Title: Protein content of human atrial and left ventricular myocardium from patients with aortic valve stenosis (FFPE) [1-460 of 2761]

Heart muscle was taken during valve replacement and septal myectomy from patients with severe aortic valve stenosis, a narrowing of the aortic valve that forces the left ventricle to pump against high pressure and often leads to hypertrophy. Atrial and left ventricular samples were formalin-fixed and paraffin-embedded, and areas rich in cardiomyocytes were macrodissected. Each sample was mixed with a heavy-isotope-labelled protein standard made from stem-cell-derived atrial and ventricular cardiomyocytes, and only the unlabelled tissue signal is summarised here. Atrial and ventricular samples are combined.

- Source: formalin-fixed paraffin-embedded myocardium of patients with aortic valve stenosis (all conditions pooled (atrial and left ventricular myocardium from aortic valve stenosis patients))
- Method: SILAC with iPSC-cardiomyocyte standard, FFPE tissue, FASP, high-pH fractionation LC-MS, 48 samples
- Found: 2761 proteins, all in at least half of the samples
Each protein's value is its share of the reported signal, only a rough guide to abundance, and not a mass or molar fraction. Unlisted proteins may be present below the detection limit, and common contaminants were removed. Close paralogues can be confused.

MYH7: 6%; TTN: 5.2%; ACTC1/ACTA2/ACTG2: 4.3%; DES: 2.4%; ATP5F1A: 2.3%; ATP5F1B: 2%; H2BC4/H2BC12/H2BC12L: 1.8%; CRYAB: 1.8%; MYL3: 1.7%; H4C1: 1.5%; FLNC: 1.5%; MYBPC3: 1.1%; TPM1: 1%; GAPDH: 0.95%; MYL2: 0.75%; H3C15/H3C1/H3-3A: 0.72%; COL6A3: 0.7%; ACTN2: 0.69%; HSPG2: 0.68%; HSPD1: 0.66%; PKM2: 0.62%; FABP3: 0.59%; MDH2: 0.58%; PLEC: 0.51%; SPTBN1: 0.51%; MB: 0.5%.
MYL4: 0.49%; AHNAK: 0.48%; HBB: 0.48%; SPTAN1: 0.47%; HADHA: 0.46%; VIM: 0.45%; ACTG1: 0.44%; ALDOA: 0.44%; ATP2A2: 0.44%; IDH2: 0.43%; HSPB1: 0.43%; TGM2: 0.39%; TUBA1B: 0.39%; MYH6: 0.39%; CKM: 0.38%; LMNA: 0.38%; PGK1: 0.37%; ENO1: 0.35%; VCL: 0.35%; NNT: 0.33%; ACO2: 0.32%; PDHA1: 0.32%; HSPA8: 0.32%; PFKP: 0.31%; EEF1A1P5/EEF1A1: 0.31%; TUBB2B: 0.31%.
DSP: 0.31%; COL1A2: 0.31%; HBA1: 0.31%; SLC25A5: 0.3%; H2AC14/H2AC12/H2AJ/…: 0.3%; HSPA5: 0.3%; TNNI3: 0.29%; COL1A1: 0.29%; PYGB: 0.29%; COX2: 0.27%; MDH1: 0.27%; FN1: 0.26%; B3KXY9 (Hexokinase): 0.25%; H3-7: 0.25%; LMNB1: 0.25%; NES: 0.25%; FH: 0.25%; ANXA6: 0.24%; TUFM: 0.24%; TNNC1: 0.24%; ETFA: 0.24%; HSPA9: 0.24%; COL2A1: 0.24%; TPI1: 0.24%; LDHB: 0.23%; H1-4: 0.22%.
GSTK1: 0.22%; LAMC1: 0.22%; HSPA1B/HSPA1A: 0.21%; PYGM: 0.21%; ACADVL: 0.21%; CS: 0.21%; ETFB: 0.2%; ATP5PO: 0.2%; DMD: 0.2%; CKMT2: 0.2%; ACOT1: 0.2%; PDHB: 0.2%; DLD: 0.2%; PRDX1: 0.19%; HSP90AA1: 0.19%; HSPB6: 0.18%; FBN1: 0.18%; DYNC1H1: 0.18%; UQCRC2: 0.18%; LAMB2: 0.18%; PHB1: 0.18%; DLST: 0.18%; COL1A1: 0.18%; COX5A: 0.17%; GOT2: 0.17%; IMMT: 0.17%.
HSP90B1: 0.17%; MYH3: 0.17%; MYOM1: 0.17%; TUBB4B: 0.17%; VDAC1: 0.16%; B7Z992 (Gelsolin): 0.16%; COL6A2: 0.16%; UGP2: 0.16%; DPYSL5: 0.16%; HADHB: 0.16%; MYH1: 0.16%; PRDX2: 0.16%; VCP: 0.15%; YWHAE: 0.15%; DKFZp686C11235: 0.15%; MYH10: 0.15%; LDB3: 0.15%; PARK7: 0.14%; LAMA2: 0.14%; UQCRC1: 0.14%; RPL6: 0.14%; GOT1: 0.14%; ATP1A1: 0.14%; AIFM1: 0.14%; RPS25: 0.14%; H1-5: 0.14%.
COL6A1: 0.14%; XIRP1: 0.14%; NDUFS1: 0.14%; GPI: 0.13%; ATP5PB: 0.13%; ENO3: 0.13%; ALDH2: 0.13%; LDHA: 0.13%; DLAT: 0.13%; NACA: 0.13%; ANXA2/ANXA2P2: 0.13%; B4DL14 (ATP synthase subunit gamma): 0.13%; COX4I1: 0.13%; HSP90AB1: 0.13%; TNNT2: 0.13%; PRDX3: 0.13%; ATP5PD: 0.13%; OXCT1: 0.13%; NID1: 0.13%; TF: 0.12%; CCT2: 0.12%; HSPE1: 0.12%; RPS27A: 0.12%; VDAC2: 0.12%; AHCY: 0.12%; ACAA2: 0.12%.
HNRNPA2B1: 0.12%; ATP5F1D: 0.12%; SDHA: 0.12%; DECR1: 0.11%; MYH9: 0.11%; MAP4: 0.11%; H1-0: 0.11%; SLC25A11: 0.11%; PHB2: 0.11%; EEF2: 0.11%; NEBL: 0.11%; OBSCN: 0.11%; SORBS2: 0.11%; TLN2: 0.11%; SLC25A12: 0.11%; PFKM: 0.1%; MYL7: 0.1%; ALDOC: 0.1%; HSD17B10: 0.1%; GLUD1/GLUD2: 0.1%; LMNB2: 0.1%; EZR: 0.099%; MYOZ2: 0.098%; PDIA3: 0.097%; CKB: 0.096%; TUBB: 0.095%.
PFN1: 0.095%; OGDH: 0.095%; ANXA5: 0.094%; RTN4: 0.094%; YWHAZ: 0.094%; CLU: 0.094%; ACAT1: 0.094%; ECH1: 0.094%; PRDX5: 0.093%; AFG3L2: 0.093%; ACADM: 0.091%; AK3: 0.091%; ECHS1: 0.089%; CCT8: 0.089%; EEF1A2: 0.088%; PRDX6: 0.087%; RPS3: 0.086%; UQCRFS1/UQCRFS1P1: 0.084%; PGM1: 0.083%; UNC45B: 0.083%; CTSD: 0.083%; BCAM: 0.082%; HNRNPA1: 0.081%; S100A6: 0.081%; ACTN1: 0.08%; RPS3A: 0.08%.
DHX9: 0.079%; SLC25A6: 0.079%; CALM3: 0.077%; P4HB: 0.076%; HSPB7: 0.076%; CLTC: 0.075%; NPPA: 0.075%, found in 34 of 48; PDLIM5: 0.075%; HNRNPA3: 0.075%; CCT3: 0.075%; PRKDC: 0.075%; POSTN: 0.075%; HNRNPM: 0.074%; ATP2B4: 0.074%; SLC25A3: 0.074%; HNRNPC: 0.073%; IDH3A: 0.071%; PSMB5: 0.071%; PKM: 0.07%; CKAP4: 0.07%; MARCKS: 0.07%; EHD4: 0.07%; UBA1: 0.069%; CCT4: 0.068%; DPYSL3: 0.067%; AK1: 0.067%.
SERPINH1: 0.066%; AGL: 0.065%; NID2: 0.065%; IGK@: 0.065%; HNRNPU: 0.065%; LRPPRC: 0.065%; SUCLA2: 0.064%; ATP5F1EP2/ATP5F1E: 0.064%; MYL12A/MYL12B: 0.063%; COX5B: 0.063%; LAMA5: 0.063%; JUP: 0.063%; AK2: 0.062%; MYOM2: 0.062%; CYB5R3: 0.062%; RPSA: 0.061%; PGAM1: 0.061%; ANK3: 0.061%; B4DE59 (cDNA FLJ60424, highly similar to Junction plakoglobin): 0.061%; SFPQ: 0.061%; UGGT1: 0.059%; KRT18: 0.059%; ATP5ME: 0.059%; MYH13: 0.059%; RPS20: 0.059%; CAND1: 0.059%.
MSN: 0.059%; HSDL2: 0.059%; WDR1: 0.059%; H1-2: 0.059%; FLNA: 0.058%; ACOT9: 0.058%; PKP2: 0.058%; PYGL: 0.058%; ECI1: 0.057%; GATD3: 0.057%; NCL: 0.057%; RBMX: 0.057%; TLN1: 0.057%; COL4A1: 0.056%; FKBP2: 0.055%, found in 47 of 48; CCT7: 0.055%; PDIA4: 0.055%; NCAM1: 0.055%; NPEPPS: 0.054%; LGALS1: 0.054%; FBN2: 0.054%; ALDH4A1: 0.053%; NDUFS3: 0.053%; SUCLG2: 0.053%; ALDH9A1: 0.053%; UQCRB: 0.053%.
EMILIN2: 0.053%; H2AZ2/H2AZ1: 0.052%; IARS2: 0.052%; ALDH7A1: 0.052%; CCT6A: 0.052%; HNRNPK: 0.052%; HADH: 0.051%; RPL4: 0.051%; HNRNPD: 0.051%; CFL1: 0.051%; ATP5MG: 0.051%; COL4A2: 0.051%; CRYZ: 0.051%; PEBP1: 0.051%; NIPSNAP2: 0.05%; ACSF2: 0.05%; DDX17: 0.05%; RPN1: 0.05%; NAGK: 0.049%; CAP2: 0.049%; XRCC6: 0.049%; HNRNPH1: 0.049%; PGM5: 0.049%; PPIA: 0.049%; NPM1: 0.048%; CAT: 0.048%.
CAVIN1: 0.047%; GK/GK3: 0.047%, found in 41 of 48; HSPA4: 0.047%; LAMB1: 0.047%; B4DJ09 (Synaptopodin 2-like protein): 0.047%; FLOT2: 0.046%; DPYSL2: 0.046%; IDH1: 0.046%; SPTB: 0.046%; RPS8: 0.046%; COL18A1: 0.045%; MACROH2A2: 0.045%; AP2M1: 0.045%, found in 47 of 48; ILF3: 0.045%; GNB2: 0.045%; TCP1: 0.044%; RYR2: 0.044%; RPL7: 0.044%; RPS2: 0.043%; VCAN: 0.043%; RPS4X: 0.043%; MATR3: 0.043%; NDUFS2: 0.042%; IGHA1: 0.041%, found in 46 of 48; H2BC21/H2BC11: 0.041%; IDH3B: 0.04%.
CCDC127: 0.04%, found in 46 of 48; KIF5B: 0.04%; DCXR: 0.04%; TPM2: 0.039%; FHL2: 0.039%; SLMAP: 0.039%; SUCLG1: 0.039%; ALDH6A1: 0.038%; EPB41L3: 0.038%; CASQ2: 0.038%; NONO: 0.038%; PDLIM1: 0.038%; EMILIN1: 0.038%; DPT: 0.038%, found in 46 of 48; CRYM: 0.038%; KTN1: 0.037%; MTHFD1: 0.037%; NUMA1: 0.037%; CHCHD3: 0.037%; YWHAG: 0.036%; COX6B1: 0.036%; ENO2: 0.036%; CISD1: 0.036%; MACF1: 0.036%; RPL7A: 0.036%; PRKAR2A: 0.035%.
ACOT13: 0.035%; SRL: 0.035%; COL3A1: 0.035%; PDIA6: 0.035%; SOD2: 0.035%; ACSL1: 0.034%; VDAC3: 0.034%; NDUFS4: 0.034%; GNAI2: 0.034%; AKR1B1: 0.034%; LONP1: 0.034%; ARF1/ARF3: 0.034%; ANXA3: 0.034%; PSMD3: 0.033%; HIBCH: 0.033%; AK4: 0.032%; MAOB: 0.032%; ST13/ST13P5/ST13P4: 0.032%; ADH5: 0.032%; SFXN1: 0.032%; FLOT1: 0.032%; ANXA11: 0.032%; ERH: 0.032%; HMGA2: 0.032%; EIF4A1: 0.032%; PPP2R1A: 0.031%.
CSRP3: 0.031%; SLC25A13: 0.031%; KPNB1: 0.031%; SVIL: 0.03%; RPLP2: 0.03%; RPS28: 0.03%; CALR: 0.03%; SF3B1: 0.03%; GRHPR: 0.03%; PRKCSH: 0.03%; MACROH2A1: 0.03%; CAPZA1: 0.029%; CCT5: 0.029%; CANX: 0.029%; CYB5R1: 0.029%; RAN: 0.029%; RAB2A: 0.029%; RPL18: 0.029%; ATP5MF-PTCD1: 0.029%; EPS15: 0.029%, found in 27 of 48; PCCA: 0.028%; TNNI1: 0.028%; EPRS1: 0.028%; NDUFV2: 0.028%; SHMT2: 0.028%; TMOD1: 0.028%.
AP2A1: 0.028%; ARHGDIA: 0.028%; PDHX: 0.028%; QKI: 0.028%; PALM2AKAP2: 0.027%; PREP: 0.027%; CTNNA3: 0.027%; TRIM28: 0.027%; PCCB: 0.027%; PPIB: 0.027%; HP1BP3: 0.027%; BGN: 0.027%; ABLIM1: 0.027%; IDH3G: 0.027%; C1QBP: 0.027%; TUBB6: 0.027%; NDUFV1: 0.027%; DIABLO: 0.026%; MVP: 0.026%; EIF3F: 0.026%, found in 47 of 48; ITGA7: 0.026%; TUBA4A: 0.026%; CTNNB1: 0.026%; RHOA: 0.026%; ANXA4: 0.026%; NDUFA6: 0.026%.
TJP1: 0.025%; EEF1D: 0.025%; RAB1A: 0.025%; ARL6IP5: 0.025%; XPO1: 0.025%; PARP1: 0.025%; TPM1: 0.025%; C3: 0.025%; LMO7: 0.025%; COPB2: 0.024%; TNXB: 0.024%; COPB1: 0.024%; RPLP0: 0.024%; TAGLN: 0.024%; THBS1: 0.024%; APOE: 0.024%; CYCS: 0.024%; GNAS: 0.024%.

Sarcomeric proteins lead the list, including the beta myosin heavy chain, titin, cardiac actin and desmin, followed closely by mitochondrial ATP synthase subunits, as expected for working myocardium. Because atria and ventricles are pooled, both ventricular (MYL2) and atrial markers (MYL4, natriuretic peptide A) appear. Haemoglobin beta reflects blood retained in the tissue, and histones are prominent, as is common in fixed tissue extracts. The samples come from about 30 patients, many of whom gave both atrial and ventricular tissue, so there are fewer individuals than samples.